Homo sapiens MTNAP1 – Mitochondrial nucleoid-associated protein 1

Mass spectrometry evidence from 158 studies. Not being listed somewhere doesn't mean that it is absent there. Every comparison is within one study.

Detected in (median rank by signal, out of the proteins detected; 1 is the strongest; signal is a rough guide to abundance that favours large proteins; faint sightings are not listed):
* D283 Med cells: #1900 of 9600 (1 study)
* iPSC-derived macrophages: #1800 of 9100 (1 study)
* MelJuSo cells: #1600 of 6700 (1 study)
* AMO-1 cells: #1000 of 2600 (1 study)
* prostate tumor orthograft (Homo sapiens with Mus musculus): #1100 of 2700 (1 study)
* RC-K8 cells: #2500 of 7800 (1 study)
* kidney tubulointerstitium: #2400 of 6800 (1 study)
* OVCAR-8 cells: #2200 of 6000 (1 study)
* EBC-1 cells: #2700 of 7100 (1 study)
* VL-17A cells: #2600 of 6100 (1 study)
* occipital artery: #2200 of 4200 (1 study)
* A2780 cells: #2900 of 7300 (1 study)
* CD34+ hematopoietic stem/progenitor cells: #3100 of 7000 (1 study)
* proximal tubular epithelial cells: #2900 of 6400 (1 study)
* KCNR cells: #3600 of 8700 (1 study)
* CD4+ T cells: #3400 of 7700 (1 study)
* SK-N-BE(2) cells (Homo sapiens with Human alphaherpesvirus 3): #2900 of 5600 (1 study)
* articular chondrocytes: #3400 of 7200 (1 study)
* Merkel cell carcinoma xenograft tumor (Homo sapiens with Mus musculus): #4200 of 11000 (1 study)
* iPSC-derived cardioids: #2700 of 4600 (1 study)
* Flp-In T-REx 293 cells: #3700 of 8300 (1 study)
* HEK293 Flp-In cells: #3700 of 8400 (1 study)
* BT-20 cells: #3700 of 8100 (1 study)
* OCI-Ly1 cells: #3700 of 7900 (1 study)
* HMC3 cells: #3800 of 8100 (2 studies, 2300 to 5200)
* A375 cells: #4000 of 9000 (1 study)
* T-REx-293 cells: #4000 of 8900 (1 study)
* 2-cell embryo: #3300 of 6100 (1 study)
* MAST109 cells: #4000 of 8700 (1 study)
* HEK293T cells: #3800 of 7800 (7 studies, 2800 to 6500)
* MEL202 R625G-DEG cells: #3900 of 7900 (1 study)
* DAOY cells: #3700 of 7000 (1 study)
* THP-1 cells: #3600 of 6600 (2 studies, 3300 to 3900)
* JJN-3 cells: #4100 of 8400 (1 study)
* blastocyst: #3400 of 5800 (1 study)
* PC-3 cells: #4000 of 7600 (3 studies, 2500 to 4600)
* HAP1 cells: #4100 of 7800 (4 studies, 1500 to 6300)
* MDA-MB-468 cells: #4900 of 11000 (1 study)
* TT cells: #4200 of 8100 (1 study)
* iPSC-derived cardiomyocytes: #4900 of 11000 (1 study)
* MD55A3 cells: #4100 of 7700 (1 study)
* iPSC-derived neural cells: #4300 of 8300 (1 study)
* HCT116 cells: #4400 of 8700 (5 studies, 3000 to 6100)
* foreskin fibroblasts: #4500 of 8800 (1 study)
* U2OS cells: #4400 of 8300 (4 studies, 3900 to 6300)
* fibroblasts (Homo sapiens with Human betaherpesvirus 5): #4000 of 6900 (1 study)
* SK-N-BE(2) cells: #3900 of 6600 (2 studies, 2900 to 4900)
* iPSC-derived midbrain progenitor cells: #4000 of 6700 (1 study)
* embryonic stem cells: #4700 of 9200 (2 studies, 3900 to 5500)
* SH-SY5Y cells: #4500 of 8600 (8 studies, middle half 3900 to 4800)
* 1321N1 cells: #5100 of 11000 (1 study)
* intestinal organoid monolayers (Homo sapiens with microbial community): #3900 of 6300 (1 study)
* HFFF-TERT fibroblasts (Homo sapiens with Human betaherpesvirus 5): #4400 of 7800 (1 study)
* HepG2 cells: #4500 of 8200 (6 studies, 2600 to 6200)
* synovial fibroblasts: #3900 of 6000 (1 study)
* iPSC-derived neurons: #4600 of 8200 (2 studies, 3400 to 5800)
* left ventricle: #4200 of 6700 (2 studies, 4100 to 4300)
* 293T cells: #4400 of 7600 (1 study)
* KYSE-270 cells: #4700 of 8300 (1 study)
* 293T cells (Homo sapiens with Severe acute respiratory syndrome coronavirus 2): #4500 of 7600 (1 study)
* cerebral organoids: #4500 of 7800 (1 study)
* NCI-H929 cells: #4800 of 8500 (1 study)
* germinal vesicle oocytes: #4100 of 6000 (1 study)
* LNCaP cells: #4900 of 8800 (1 study)
* prefrontal cortex: #4900 of 8500 (1 study)
* mesenchymal stem cells: #4500 of 7200 (2 studies, 4300 to 4600)
* HEK293 cells: #4500 of 7400 (14 studies, middle half 4000 to 4900)
* embryoid bodies: #5200 of 9500 (1 study)
* Kasumi-1 cells: #4100 of 5900 (1 study)
* H441 cells: #4700 of 7700 (2 studies, 4200 to 5200)
* MCF7 cells: #4900 of 8600 (3 studies, 4800 to 5400)
* K562 cells: #4800 of 8200 (3 studies, 3100 to 5400)
* MM.1S cells: #4700 of 7600 (2 studies, 4500 to 4800)
* intestinal organoid monolayers: #4300 of 6300 (1 study)
* KG-1 cells: #4200 of 6000 (1 study)
* Mast97 cells: #5100 of 8700 (1 study)
* NCI-H660 cells: #5300 of 9500 (1 study)
* Huh7 cells (Homo sapiens with Severe acute respiratory syndrome coronavirus 2): #4800 of 7600 (1 study)
* valve interstitial cells: #4800 of 7600 (1 study)
* SaOS-2 cells: #4600 of 7000 (1 study)
* induced neurons: #4900 of 7800 (2 studies, 4100 to 5700)
* LS180 cells: #5800 of 11000 (1 study)
* SU.86.86 cells: #5000 of 7900 (1 study)
* N/TERT-1 keratinocytes: #4700 of 6900 (1 study)
* VCaP cells: #4800 of 7100 (1 study)
* HT-1080 cells: #5300 of 8500 (2 studies, 5200 to 5400)
* PANC-1 cells: #5200 of 8200 (2 studies, 5100 to 5400)
* Huh7 cells: #5100 of 7600 (5 studies, 4800 to 6400)
* LP-1 cells: #5400 of 8100 (1 study)
* induced pluripotent stem cells: #5300 of 8000 (5 studies, 2700 to 5900)
* PSN1 cells: #5600 of 8900 (1 study)
* ovarian tumor: #5700 of 8900 (1 study)
* A549 cells (Homo sapiens with Influenza A virus): #5600 of 8600 (1 study)
* medulloblastoma: #5700 of 8200 (1 study)
* medulloblastoma tumor: #5800 of 8300 (1 study)
* ARPE-19 cells: #5800 of 8300 (1 study)
* prostate cancer cells: #6200 of 9600 (1 study)
* MDA-MB-231 cells: #6100 of 9400 (3 studies, 4400 to 6600)
* SK-MEL-28 cells: #6600 of 11000 (1 study)

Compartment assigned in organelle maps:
* mitochondrion: U2OS cells, Flp-In 293 cells, MRC-5 cells, iNeurons

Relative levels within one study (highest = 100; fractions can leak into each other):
* autonomic ganglia cancer cell lines 100, bone cancer cell lines 75, haematopoietic and lymphoid cancer cell lines 67, lung cancer cell lines 60, down to stomach cancer cell lines 40
* TT cells 100, KYSE-270 cells 77, SU.86.86 cells 53, COR-L24 cells 13

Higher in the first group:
* human ASC/TERT1 adipose-derived mesenchymal stem cells carrying an empty vector | osteogenic induction for 14 days vs growth medium (day 0), mock control cells | quantified only in mock day 14 (n=3)
* human HEK293T cells | chronic heat stress 39 °C for 1 day vs 37 °C, wild type | 1.6-fold (n=3)
* human HEK293T cells | chronic heat stress 39 °C for 4 days vs 37 °C, wild type | 1.6-fold (n=3)
* human HMC3 microglial cells | Torin2 (24 h) vs DMSO | 2-fold (n=3)
* human Huh7 hepatoma cells | MERS-CoV infection (24 h) vs mock | 1.6-fold (n=3)
* human hiPSC-derived Ngn2-induced neurons vs human hiPSCs | Ngn2-induced neurons (18 days) vs hiPSCs | 2.3-fold (n=2)
* human iPSC-derived cells carrying doxycycline-inducible NGN2, cultured feeder-free | day 7 of neuronal induction vs undifferentiated iPSCs | 2-fold (n=3)
* human iPSC-derived cells carrying doxycycline-inducible NGN2, cultured feeder-free | day 14 of neuronal induction vs undifferentiated iPSCs | 1.8-fold (n=3)
* human NGN3-inducible iPSC-derived neurons (NGN3m line) differentiated in culture | day 5 vs day 3 of doxycycline-induced NGN3 differentiation | 2-fold (n=3)
* human LUHMES cells differentiated towards neurons in culture | day 15 of differentiation vs day 0, wild type | 2.8-fold (n=3)
* human SK-MEL-2 melanoma cells | CDS2 knockout vs control sgRNA | 2.5-fold (n=4)

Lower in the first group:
* human clear cell renal cell carcinoma (ccRCC) cell line cells | STBD1 siRNA knockdown vs control siRNA | 1.5-fold (n=3)
* laser-microdissected epithelial cells from human fallopian tube lesions and high-grade serous carcinoma | STIL vs FOXJ1-negative epithelium | 1.6-fold (n=8)
* proliferative early-passage human IMR90 lung fibroblasts | hydrogen peroxide (2 h, lysed 24 h later) vs untreated | 2.3-fold (n=3)
* orthotopic tumours from human LNCaP prostate cancer cells grown in the prostate of male nude mice | castration-resistant LNCaP-AI vs hormone-naive LNCaP tumours | 3.9-fold (n=3)
* human induced pluripotent stem cell-derived retinal pigment epithelium monolayers | 48 h after enzymatic dissociation vs undissociated monolayer | 1.3-fold (n=3)
* human WI-38 fibroblast cells | aging vs control | 1.6-fold

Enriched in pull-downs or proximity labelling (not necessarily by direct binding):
* streptavidin pull-downs of biotin-labelled proteins from human HEK293 cells expressing mitochondrial matrix-targeted APEX2 | MTS-APEX2 labelling pull-down vs negative control | quantified only in MTS-APEX2 (n=3)
* streptavidin BioID pull-downs from mitochondria isolated from human Flp-In T-REx 293 cells expressing TOP3A-BirA*-HA vs streptavidin BioID pull-downs from mitochondria isolated from human Flp-In T-REx 293 cells expressing COX8 presequence-BirA*-HA | TOP3A-BirA*-HA BioID vs COX8 presequence-BirA*-HA BioID | quantified only in TOP3A BioID (n=3)
* antibody-guided proximity-labeling pull-downs from human HEK293T cells | anti-SSBP1 antibody vs control IgG | quantified only in SSBP1 antibody (n=3)
* anti-FLAG pull-downs from human HEK293T cells | NDUFAB1-FLAG pull-down vs wild-type control pull-down | quantified only in NDUFAB1-FLAG (n=3)
* BioID streptavidin pull-downs from human HEK293T cells | TRMT112-BirA* pull-down vs BirA* alone | quantified only in TRMT112 WT (n=5)
* BioID streptavidin pull-downs from human HEK293T cells | TRMT112-BirA* pull-down vs eGFP-BirA* | quantified only in TRMT112 WT (n=5)
* acyl-biotin exchange pull-downs from human HEK293T cells | with hydroxylamine vs without hydroxylamine | 3.6-fold (n=2)
* anti-FLAG/STREP affinity purifications from human HEK293T cells | FLAG-STREP-Elongin-C/MYC-Elongin-B pull-down vs FLAG-STREP empty vector pull-down | quantified only in Elongin-C bait (n=3)
* anti-His pull-downs from human HEK293T Flp-In T-REx cells after DSP cross-linking and digitonin lysis | AFG3L2-His pull-down vs cells without His-tagged bait | 4.4-fold (n=4)
* anti-His pull-downs from human HEK293T Flp-In T-REx cells after DSP cross-linking and digitonin lysis | AFG3L2 E408Q-His pull-down vs cells without His-tagged bait | 2.6-fold (n=4)

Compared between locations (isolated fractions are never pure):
* human neural stem cells | nucleus vs whole cell input | 1.5-fold lower (n=4)
* human neural stem cells | nucleus vs cytosol | 1.5-fold lower (n=4)